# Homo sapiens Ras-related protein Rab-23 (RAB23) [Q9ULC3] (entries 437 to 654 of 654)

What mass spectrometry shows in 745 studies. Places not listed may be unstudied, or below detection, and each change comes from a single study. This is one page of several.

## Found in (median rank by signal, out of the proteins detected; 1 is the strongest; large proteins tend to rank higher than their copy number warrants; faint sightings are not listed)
  urothelial cells (Homo sapiens with BK polyomavirus): rank 4700 of 7500 (1 study)
  urothelial cells: rank 4800 of 7500 (1 study)
  liver sinusoidal endothelial cells: rank 4600 of 6800 (1 study)
  MCF7 and T47D cells: rank 4800 of 7400 (1 study)
  jejunal enteroids: rank 4600 of 6700 (1 study)
  Mast97 cells: rank 5400 of 8700 (1 study)
  IMR-90 cells: rank 5100 of 7500 (1 study)
  SW1463 cells: rank 5500 of 8600 (1 study)
  MAST109 cells: rank 5500 of 8700 (1 study)
  OCI-Ly1 cells: rank 5300 of 7900 (1 study)
  T-ALL cells: rank 5200 of 7500 (1 study)
  SEM cells: rank 5500 of 8100 (1 study)
  mobilized peripheral blood CD34+ cells: rank 5600 of 8300 (1 study)
  lymphoma cell lines: rank 5800 of 9100 (1 study)
  LP-1 cells: rank 5500 of 8100 (1 study)

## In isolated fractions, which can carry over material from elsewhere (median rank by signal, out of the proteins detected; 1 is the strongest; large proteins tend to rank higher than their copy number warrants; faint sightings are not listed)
  HEK293T cells, extracellular vesicles: rank 490 of 4200 (1 study)
  ARPE-19 cells, early endosomes: rank 390 of 2600 (1 study)
  HIPEC cells, extracellular vesicles: rank 370 of 2200 (1 study)
  A549 cells, early endosomes (Homo sapiens with Influenza A virus): rank 720 of 7400 (1 study)
  trophectoderm stem cells, extracellular vesicles: rank 400 of 2300 (1 study)
  A549 cells, late endosomes (Homo sapiens with Influenza A virus): rank 740 of 7200 (1 study)
  MDA-MB-231 cells, membranes: rank 610 of 4300 (1 study)
  HIPEC cells, extracellular vesicles (Homo sapiens with Human betaherpesvirus 5): rank 440 of 2300 (1 study)
  ARPE-19 cells, late endosomes: rank 490 of 2400 (1 study)
  Expi293F cells, extracellular vesicles: rank 550 of 2900 (1 study)
  LAPC-4 cells, extracellular vesicles: rank 780 of 5600 (1 study)
  virions (Human betaherpesvirus 5 with Homo sapiens): rank 570 of 2800 (1 study)
  vascular smooth muscle cells, extracellular vesicles: rank 680 of 3900 (1 study)
  PANC-1 cells, extracellular vesicles: rank 560 of 2500 (1 study)
  aorta, heparin cation exchange peak: rank 520 of 1900 (1 study)
  SHEP21N cells, membranes: rank 720 of 3200 (1 study)
  SH-SY5Y cells, mitochondria: rank 720 of 3000 (1 study)
  fibroblasts, mitochondria-enriched membranes: rank 750 of 3100 (1 study)
  K562 cells, mitochondria insoluble fraction: rank 720 of 2700 (1 study)
  P493-6 cells, membranes: rank 790 of 2700 (1 study)
  IMR-5 cells, plasma membrane: rank 1000 of 4500 (1 study)
  engineered vascular tissue, ECM-enriched extract (guanidine): rank 1300 of 7800 (1 study)
  SH-SY5Y cells, plasma membrane: rank 1000 of 4600 (1 study)
  iPSC-derived astrocytes, extracellular vesicles: rank 920 of 3600 (1 study)
  NLF cells, plasma membrane: rank 1000 of 4300 (1 study)
  HEK293F cells, microsomes: rank 940 of 3500 (1 study)
  iPSC-derived cardiac fibroblast matrix, decellularized extracellular matrix: rank 1200 of 5700 (1 study)
  iPSC-derived astrocytes, extracellular vesicles (Homo sapiens with JC polyomavirus): rank 970 of 3600 (1 study)
  brain white matter, myelin: rank 1200 of 4600 (1 study)
  SK-N-BE(2)-C cells, plasma membrane: rank 1200 of 4900 (1 study)
  SK-N-AS cells, plasma membrane: rank 1200 of 4400 (1 study)
  NB-EBC1 cells, plasma membrane: rank 1300 of 5000 (1 study)
  U2OS cells, mitochondria-enriched membranes: rank 1100 of 3900 (1 study)
  fibroblasts, organelles: rank 1500 of 6700 (1 study)
  neuroblastoma xenograft, plasma membrane: rank 1200 of 4400 (1 study)
  spinal cord, synaptoneurosomes: rank 1400 of 5500 (1 study)
  NBL-S cells, plasma membrane: rank 1300 of 4800 (1 study)
  HEK293 cells, mitochondria: rank 1600 of 7000 (2 studies, 1400 to 1700)
  engineered vascular tissue, soluble extract: rank 1700 of 8100 (1 study)
  fibroblasts, organelles (Homo sapiens with Murine respirovirus): rank 1600 of 6700 (1 study)
  NGP cells, plasma membrane: rank 1500 of 5500 (1 study)
  foreskin fibroblasts, cytoplasm: rank 1600 of 5900 (1 study)
  glioblastoma cells, mitochondria-associated membranes: rank 1900 of 7500 (1 study)

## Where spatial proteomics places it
  plasma membrane: U2OS cells, MRC-5 cells, fibroblasts, HEK293 cells, SGBS adipocytes, THP-1 cells, iNeurons, CFBE41o- cells, A549 cells
  cytoplasm: MRC-5 cells, fibroblasts

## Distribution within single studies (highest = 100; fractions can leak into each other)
  bone cancer cell lines 100, thyroid cancer cells 85, central nervous system cancer cell lines 69, biliary tract cancer cell lines 57, down to haematopoietic and lymphoid cancer cell lines 12
  hCMEC/D3 cells plasma membrane 100, hCMEC/D3 cells crude membranes 66, HBMEC/ciB cells plasma membrane 37, HBMEC/ciB cells crude membranes 26
  BT-549 cells 100, HCC1569 cells 76, HCC1937 cells 75, HCC1954 cells 68, down to HCC1187 cells 53
  MDA-MB-157 cells 100, HCC1143 cells 87, BT-20 cells 63, CAL-51 cells 60, down to T47D cells 33
  BT-549 cells 100, MDA-MB-231 cells 86, HCC1937 cells 71, MDA-MB-468 cells 71, down to SUM185PE cells 53
  hepatic stellate cells 100, liver sinusoidal endothelial cells 13
  foreskin fibroblasts 100, embryoid bodies 39, induced pluripotent stem cells 29
  foreskin fibroblasts 100, embryoid bodies 58, embryonic stem cells 43
  RPMI-7951 cells 100, SK-MEL-3 cells 56, SH-4 cells 38, SK-MEL-1 cells 34, down to A375 cells 14
  Jurkat cells 100, SEM cells 89, CCRF-CEM cells 84, PEER cells 80, down to Kasumi-10 cells 33
  COR-L24 cells 100, KYSE-270 cells 81, SU.86.86 cells 61, TT cells 30
  fractions of trophectoderm stem cells: extracellular vesicles 100, nanovesicles 7, whole 5
  SK-N-AS cells 100, HEK293T cells 63, CAL-33 cells 63, Jurkat cells 45
  RPE1 cells 100, U2OS cells 97, HEK293T cells 66, HCT116 cells 56
  SNU-387 cells 100, HLF cells 32, PH5CH hepatocytes 32, HLE cells 31, down to Hep3B cells 14
  LPS141 cells 100, A431 cells 75, NCI-H1975 cells 72, SK-MEL-2 cells 70, down to Jurkat cells 29
  PANC-1 cells 100, SW1990 cells 69, MIA PaCa-2 cells 60, Panc 10.05 cells 50, down to AsPC-1 cells 10
  SNU-387 cells 100, PH5CM-LTb1 cells 45, PH5CH-LTm cells 38, HLF cells 32, down to Hep3B cells 14
  GIN31 cells 100, GIN8 cells 59, GIN28 cells 52, astrocytes 44
  GIN31 cells membranes 100, GIN8 cells membranes 71, GIN28 cells membranes 44, astrocytes membranes 30
  SK-OV-3 cells 100, CaOV3 cells 82, IGROV1 cells 53, A2780 cells 50, down to OVSAHO cells 14
  fractions of HEK293T cells: REEP5-positive ER membrane vesicles 100, microsomes 54, whole 28
  fractions of aorta: heparin cation exchange peak 100, anion exchange late peak 24, whole extract 17
  fractions of MDA-MB-231 cells: motile vesicles 100, blebbisomes 84, small extracellular vesicles 82, large extracellular vesicles 48

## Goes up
  doxycycline-induced EWSR1-FLI1 knockdown vs untreated, in human A673 Ewing sarcoma cells with doxycycline-inducible EWSR1-FLI1 shRNA: 1.6× (n=3)
  osteogenic induction for 14 days vs growth medium (day 0), mock control cells, in human ASC/TERT1 adipose-derived mesenchymal stem cells carrying an empty vector: 2.6× (n=3)
  BT-549 triple-negative breast cancer cells vs non-tumorigenic MCF-10A cells, in human BT-549 breast cancer cells vs human MCF-10A breast epithelial cells: 6.4× (n=9)
  inflamed Crohn's disease vs non-IBD control, in colon mucosa from surgical resections of humans: 1.7× (n=8)
  cortical organoids (IDMA medium) vs undifferentiated iPSCs, in 10-week cortical organoids differentiated from human induced pluripotent stem cells vs human induced pluripotent stem cells (UCLiOO017-A-1 line): 1.8× (n=3)
  cortical organoids (BrainPhys medium) vs undifferentiated iPSCs, in 10-week cortical organoids differentiated from human induced pluripotent stem cells vs human induced pluripotent stem cells (UCLiOO017-A-1 line): 3.2× (n=3)
  14 days of differentiation (PBS) vs undifferentiated, in human neural stem cells differentiated in culture for 14 days vs human neural stem cells in culture: 1.7× (n=3)
  30 days of differentiation vs undifferentiated stem cells, in human neocortex-derived neuroepithelial stem cell cultures: 2.4× (n=3)
  60 days of differentiation vs undifferentiated stem cells, in human neocortex-derived neuroepithelial stem cell cultures: 3.4× (n=3)
  90 days of differentiation vs undifferentiated stem cells, in human neocortex-derived neuroepithelial stem cell cultures: 3.7× (n=3)
  120 days of differentiation vs undifferentiated stem cells, in human neocortex-derived neuroepithelial stem cell cultures: 3.9× (n=2)
  embryoid bodies vs iPSCs, in embryoid bodies differentiated from human hi12 iPSCs vs human hi12 induced pluripotent stem cells: 1.3× (n=3)
  embryoid body differentiation vs undifferentiated stem cells, in embryoid bodies differentiated from human HS980 embryonic stem cells vs human HS980 embryonic stem cells: 1.3× (n=3)
  5 µM FRB44 vs untreated, in patient-derived GNS166 glioma stem cells cultured as adherent neural stem cell cultures: 2.3× (n=4)
  YRDC knockdown vs control knockdown, both in high threonine medium, in human GSC456 glioblastoma stem cells: 1.5× (n=4)
  IFNγ vs untreated, in human HAP1 wild-type cells: 1.6× (n=3)
  chronic heat stress 39 °C for 4 days vs 37 °C, Hsp90β knockout, in human HEK293T cells: 1.8× (n=3)
  miR-34a vs negative control siRNA, in human HEK293T cells: 1.5× (n=5)
  abasic-modified miR-34a vs negative control siRNA, in human HEK293T cells: 1.4× (n=5)
  day 12 of HC3X differentiation vs day 0 undifferentiated, in human induced pluripotent stem cells undergoing hepatogenic differentiation: 1.7× (n=4)
  day 20 of HC3X differentiation vs day 0 undifferentiated, in human induced pluripotent stem cells undergoing hepatogenic differentiation: 1.6× (n=4)
  narciclasine (24 h) vs DMSO, in human HMC3 microglial cells: 1.6× (n=3)
  Torin2 (24 h) vs DMSO, in human HMC3 microglial cells: 1.6× (n=3)
  day 2 vs day 0 of neuronal differentiation, in H9 human embryonic stem cells differentiating into induced neurons by NGN2 induction: 1.5× (n=2)
  day 4 vs day 0 of neuronal differentiation, in H9 human embryonic stem cells differentiating into induced neurons by NGN2 induction: 1.4× (n=2)
  day 6 vs day 0 of neuronal differentiation, in H9 human embryonic stem cells differentiating into induced neurons by NGN2 induction: 1.5× (n=2)
  day 8 vs day 0 of neuronal differentiation, in H9 human embryonic stem cells differentiating into induced neurons by NGN2 induction: 1.3× (n=2); this study has 2 more such comparisons
  pro-fibrotic conditions (no bFGF, higher seeding density) vs control (bFGF), in decellularized extracellular matrix deposited by iPSC-derived cardiac fibroblasts: 2.6× (n=3)
  iPSC-derived endothelial cells (day 21) vs undifferentiated iPSCs, in human iPSC-derived endothelial cells vs human induced pluripotent stem cells: 2× (n=3)
  day 17 of differentiation vs day 0, in human induced pluripotent stem cells differentiated into keratinocytes in culture: 1.5× (n=5)
  day 14 of neuronal differentiation vs undifferentiated iPSCs, in human KOLF2.1J iPSCs differentiated into neurons in culture: 1.9× (n=5)
  day 21 of neuronal differentiation vs undifferentiated iPSCs, in human KOLF2.1J iPSCs differentiated into neurons in culture: 2.2× (n=5)
  day 28 of neuronal differentiation vs undifferentiated iPSCs, in human KOLF2.1J iPSCs differentiated into neurons in culture: 2.6× (n=5)
  day 1 vs day 0 of doxycycline-induced NGN3 differentiation, in human NGN3-inducible iPSC-derived neurons (NGN3m line) differentiated in culture: 1.8× (n=3)
  day 7 of differentiation vs day 0 iPSCs, in human Ff-I01 iPSCs differentiated into hepatocyte-like cells in 2D culture: 1.7× (n=3)
  day 9 of differentiation vs day 0 iPSCs, in human Ff-I01 iPSCs differentiated into hepatocyte-like cells in 2D culture: 1.8× (n=3)
  day 11 of differentiation vs day 0 iPSCs, in human Ff-I01 iPSCs differentiated into hepatocyte-like cells in 2D culture: 2.2× (n=3)
  day 13 of differentiation vs day 0 iPSCs, in human Ff-I01 iPSCs differentiated into hepatocyte-like cells in 2D culture: 2.5× (n=3)
  day 17 of differentiation vs day 0 iPSCs, in human Ff-I01 iPSCs differentiated into hepatocyte-like cells in 2D culture: 2.5× (n=2)
  MYLIP knockdown vs non-targeting control, in lysosomes isolated by Lyso-IP from human K562 CRISPRi cells (total lysosomal extract): 1.3× (n=3)
  differentiation day 4 (96 h) vs proliferating myoblasts (day -1), in immortalized human KM155C25 skeletal muscle satellite cells: 1.3× (n=3)
  TGF-β1 (10 days) vs untreated, in human MCF10A cells: 1.4× (n=2)
  Melbourne Medium vs conventional DMEM, both in 2D culture, in human MDA-MB-231 breast cancer cells: 1.6× (n=4)
  MDA-MB-231 triple-negative breast cancer cells vs non-tumorigenic MCF-10A cells, in human MDA-MB-231 breast cancer cells vs human MCF-10A breast epithelial cells: 2.8× (n=9)
  RMC-7977 (168 h) vs DMSO, in human PANC-1 pancreatic cancer cells: 1.8× (n=3)
  500 nM brequinar (7 days) vs DMSO, in human PaTu-8902 pancreatic cancer cells: 1.6× (n=3)
  5 uM brequinar (7 days) vs DMSO, in human PaTu-8902 pancreatic cancer cells: 1.5× (n=3)
  compound T (48 h) vs DMSO, in human PC3 cells: 1.5× (n=3)
  retinoic acid in 10% FBS for 6 days vs undifferentiated, in human SH-SY5Y neuroblastoma cells: 2.1× (n=3)
  retinoic acid then retinoic acid plus TPA in 10% FBS for 6 days vs undifferentiated, in human SH-SY5Y neuroblastoma cells: 1.7× (n=3)
  retinoic acid in 3% FBS for 6 days vs undifferentiated, in human SH-SY5Y neuroblastoma cells: 1.9× (n=3)
  retinoic acid then retinoic acid plus TPA in 3% FBS for 6 days vs undifferentiated, in human SH-SY5Y neuroblastoma cells: 1.8× (n=3)
  day 60 vs day 40, in intact dorsal forebrain-enriched telencephalic organoids grown from human H9 embryonic stem cells: 1.4× (n=3)
  Semliki Forest virus infection vs mock, in human THP-1 cells: 1.7× (n=4)
  MVA infection (12 h) vs mock-infected (12 h), in PMA-differentiated human THP-1 macrophages: 1.7× (n=2)
  MVA infection with cytosine arabinoside (12 h) vs mock-infected (12 h), in PMA-differentiated human THP-1 macrophages: 1.5× (n=2)
  temozolomide for 6 days vs untreated, in human U251 glioblastoma cells under continuous temozolomide treatment: 1.5× (n=5)
  DON plus prostratin vs untreated, in human U937 promonocytic cells: 1.3× (n=3)

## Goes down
  SARS-CoV-2 infection vs mock, in primary human brain astrocytes cultured from healthy cortical tissue: 1.5× (n=3)
  HIV-1 and SARS-CoV-2 co-infection vs mock, in primary human brain astrocytes cultured from healthy cortical tissue: 1.4× (n=3)
  adipogenic differentiation (14 days) vs undifferentiated, in human bone marrow-derived mesenchymal stromal cells expanded in culture: 3.1× (n=5)
  SARS-CoV infection vs mock, both vehicle-treated, in primary normal human bronchial epithelial cells (NHBE) grown in culture: 1.5× (n=6)
  rosiglitazone vs solvent control, in adipocytes differentiated in culture from stromal vascular fraction cells of human subcutaneous adipose tissue: 2.6× (n=7)
  STIL vs FOXJ1-negative epithelium, in laser-microdissected epithelial cells from human fallopian tube lesions and high-grade serous carcinoma: 1.8× (n=8)
  invasive carcinoma vs FOXJ1-negative epithelium, in laser-microdissected epithelial cells from human fallopian tube lesions and high-grade serous carcinoma: 1.7× (n=6)
  gefitinib-resistant HCC827/GR vs parental HCC827, in human HCC827 lung adenocarcinoma cells: 1.5× (n=3)
  auxin-induced UPF1 depletion (24 h) vs DMSO, in human HCT116 cells with auxin-inducible degron-tagged UPF1: 1.5× (n=4)
  CSC-enriched spheroids in serum-free 3D culture vs adherent parental cells in serum-containing medium, in human HCT116 colorectal cancer cells: 1.8× (n=3)
  E326K GCase overexpression vs empty vector, in human Flp-In T-REx HEK293 cells inducibly expressing V5-FLAG-tagged GCase or empty vector: 1.4× (n=2)
  L444P GCase overexpression vs empty vector, in human Flp-In T-REx HEK293 cells inducibly expressing V5-FLAG-tagged GCase or empty vector: 1.4× (n=2)
  simvastatin (25 µM, 48 h) vs vehicle control, in human HepG2 cells: quantified only in control (n=3, technical repeats)
  vaccinia virus infection (18 h) vs mock, in human HFFF-TERT fibroblasts, cell-surface glycoprotein enrichment: 2.2× (n=2)
  iPSC 201B7 vs parental dermal fibroblasts, in human induced pluripotent stem cells 201B7 vs human dermal fibroblasts HDF1388 in culture: 6.6× (n=3)
  aneurysm tissue without thrombus vs control aorta, in infrarenal abdominal aorta tissue from human adults: 7.4× (n=5)
  TNFα and IL-1β stimulation (14 days) vs unstimulated, in small extracellular vesicles from the supernatant of human iPSC-derived astrocytes: 1.8× (n=5)
  apical-out suspension culture vs Matrigel culture, both in differentiation medium for 6 days, in human jejunal enteroids derived from adult stem cells: 1.8× (n=4)
  pitavastatin (24 h) vs DMSO, in BRAF-inhibitor resistant cells, in human K029A melanoma cells: 1.4× (n=3)
  chronic BRAF-inhibitor resistant vs parental, both DMSO-treated, in human K029A melanoma cells: 2.4× (n=3)
  pitavastatin (24 h) vs DMSO, in LacZ-expressing cells, in chronically BRAF-inhibitor adapted human K029A melanoma cells: 1.3× (n=3)
  ATP6V1E1 knockdown vs non-targeting control, in lysosomes isolated by Lyso-IP from human K562 CRISPRi cells (total lysosomal extract): 1.4× (n=3)
  day 59 duct-like organoids vs day 13 pancreatic progenitors, in pancreatic cells differentiated in vitro from human embryonic stem cell line HUES8: 1.4× (n=3)
  10 µM TBBPS vs DMSO (8 days), in in vitro differentiated human SGBS adipocytes: 1.6× (n=4)
  GPX1 shRNA knockdown vs non-targeting control shRNA, in human T-5H-FC#1 myxoid liposarcoma model cells transduced with lentiviral shRNA, grown as adherent monolayer cultures: 1.7× (n=3)
  CPSF6 knockdown vs non-silencing control, both at 37 °C, in human U-2 OS osteosarcoma cells: 1.6× (n=4)
  CPSF6 knockdown vs non-silencing control, both at 32 °C, in human U-2 OS osteosarcoma cells: 1.7× (n=4)
  reconditioning with whole blood vs decellularized, in tissue-engineered human veins: 1.6× (n=15)
  TA shRNA knockdown vs no knockdown, both with doxycycline for 9 days, in human WaGa Merkel cell carcinoma cells: 4.2× (n=3)
  TA shRNA knockdown vs wild type (10 days), in human WaGa Merkel cell carcinoma cells: 2.8× (n=3)

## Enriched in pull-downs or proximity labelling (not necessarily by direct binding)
  CAR-BirA BioID vs control construct, in streptavidin pull-downs from human 16HBE bronchial epithelial cells: quantified only in CAR-BirA (n=4)
  wild-type KRAS PhastID pull-down vs no-bait control, in PhastID proximity-labeling streptavidin pull-downs from human A549 cells: 170× (n=3)
  KRAS G12C PhastID pull-down vs no-bait control, in PhastID proximity-labeling streptavidin pull-downs from human A549 cells: 120× (n=3)
  KRAS G12D PhastID pull-down vs no-bait control, in PhastID proximity-labeling streptavidin pull-downs from human A549 cells: 140× (n=3)
  KRAS G12V PhastID pull-down vs no-bait control, in PhastID proximity-labeling streptavidin pull-downs from human A549 cells: 98× (n=3)
  CD9-TurboID vs cytosolic TurboID, 30 min biotin, in streptavidin pull-downs of biotinylated proteins from CD9-knockout human A549 lung epithelial cells: quantified only in CD9 uninfected 30 min (n=3)
  CD9-TurboID vs cytosolic TurboID, 60 min biotin, in streptavidin pull-downs of biotinylated proteins from CD9-knockout human A549 lung epithelial cells: quantified only in CD9 uninfected 60 min (n=3)
  CD9-TurboID vs cytosolic TurboID, 240 min biotin, in streptavidin pull-downs of biotinylated proteins from CD9-knockout human A549 lung epithelial cells: quantified only in CD9 uninfected 240 min (n=3)
  Kir2.1 wild-type BioID vs transmembrane control BioID, in BirA*-FLAG bait BioID streptavidin pull-downs from human Flp-In T-REx 293 cells: 4.1× (n=3)
  TurboID-CFTR WT pull-down vs non-transfected cells, in streptavidin pull-downs of biotinylated proteins from human HEK293 cells: quantified only in TurboID-CFTR WT (n=4)
  LYN-miniTurbo pull-down vs GFP-miniTurbo, both DMSO, in streptavidin pull-downs of miniTurbo proximity labelling in human Flp-In T-REx 293 cells: 7.7× (n=3)

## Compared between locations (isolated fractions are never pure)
  embryonal carcinoma cells vs foreskin fibroblasts, in Homo sapiens: quantified only in Fibroblasts (n=3)
  heparin cation exchange peak vs protein extract, in guanidine-HCl extracts of thoracic aortic aneurysm tissue from patients: 4.6× higher (n=4)
  cancer-associated fibroblasts vs cancer cell lines, in Homo sapiens: 3.4× higher (n=3)
  P1 subpopulation vs unfractionated bulk sEVs, in Homo sapiens cardiac progenitor cells extracellular vesicles: 3.2× higher (n=4)
  membrane/organelle fraction vs cytosol, resting cells, in Homo sapiens CD4+ T cells: 3.2× higher (n=3)
  cultured fibroblasts vs cultured keratinocytes, in Homo sapiens: 4.1× higher (n=5)
  embryonic stem cells vs foreskin fibroblasts, in Homo sapiens: quantified only in Fibroblasts (n=3)
  fibroblasts vs embryonic stem cells, in Homo sapiens: 3.8× higher (n=3)
  fibroblastic focus vs adjacent alveoli, in Homo sapiens: 3.1× higher (n=6)
  fibroblasts vs iPSCs, in Homo sapiens: 3.5× higher (n=3)
  foreskin fibroblasts vs H9 embryonic stem cells, in Homo sapiens: 1.7× higher (n=3)
  foreskin fibroblasts vs HS980 embryonic stem cells, in Homo sapiens: 2.3× higher (n=3)
  nuclear vs cytoplasmic fraction, mock-infected, in Homo sapiens foreskin fibroblasts: 2.6× lower (n=3)
  HBMEC/ciB vs hCMEC/D3 plasma membrane, in Homo sapiens plasma membrane: 2.6× lower (n=3)
  immortalized HCMEC/D3 cells vs primary HBMVEC, in Homo sapiens: 1.7× higher (n=3)
  nuclear fraction vs cytoplasmic fraction, in Homo sapiens HEK293F cells: 4.2× lower (n=4)
  microsomes vs cell lysate, in human HEK293T cells expressing cleavable epitope-tagged REEP5: 1.8× higher (n=3)
  hepatic stellate cells vs hepatocytes, in Homo sapiens: quantified only in Stellate cells (n=3)
  100,000 g pellet vs 10,000 g pellet, in extracellular vesicles from conditioned medium of human Jurkat cells: 2.2× higher (n=3)
  KURAMOCHI vs OVSAHO cells, in Homo sapiens: 2.4× higher (n=6)
  KURAMOCHI vs CAOV3 cells, in Homo sapiens: 2.1× lower (n=6)
  left atrium vs left ventricle, in human heart tissue biopsies from patients undergoing mitral valve surgery: 2.2× higher (n=3)
  hSYN1::dTomato+ neurons vs SOX2::EGFP+ progenitors at day 40, in Homo sapiens: 1.5× lower (n=3)
  hSYN1::dTomato+ neurons vs SOX2::EGFP+ progenitors at day 60, in Homo sapiens: 1.3× higher (n=3)
  stroma vs tumor epithelium, in Homo sapiens: 4.6× higher (n=15)
  RKO cells vs iPSCs, in Homo sapiens: 1.8× higher (n=3)
  small extracellular vesicles vs cell lysate, in human SW480 colorectal cancer cells: quantified only in SW480 sEV (n=3)
  extracellular vesicles vs whole cell lysate, in Homo sapiens trophectoderm stem cells: 19× higher (n=6)

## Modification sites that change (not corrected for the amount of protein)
  K132 ubiquitylation (GlyGly on lysine) (Q9ULC3): atrial fibrillation vs sinus rhythm, in left atrial appendage tissue of patients undergoing cardiac valve surgery: 1.6× higher (n=3)
  S200 phosphorylation (Q9ULC3): HBSS starvation (1 h) vs fed DMEM, in human A549 cells: 1.9× higher (n=6)
  S202 phosphorylation (Q9ULC3): 2 µM rosiglitazone vs solvent control, in differentiated human SGBS adipocytes at day 12: 8.3× lower (n=4)
  S202 phosphorylation (Q9ULC3): differentiated adipocytes (solvent) vs preadipocytes, in differentiated human SGBS adipocytes at day 12 vs human SGBS preadipocytes: quantified only in solvent (n=4)
  T184 phosphorylation (Q9ULC3): 10% serum (10 min) vs untreated, in human ML-1 cells: 7.6× higher (n=4)
  T184 phosphorylation (Q9ULC3): vvDD-IL2 vaccinia virus infection vs mock, in human PANC-1 pancreatic carcinoma cells: 1.3× lower (n=4)
  T208 phosphorylation (Q9ULC3): 30 min anti-IgM stimulation vs unstimulated, both with DMSO solvent, in human BL-2 Burkitt lymphoma cells: 1.6× higher (n=2)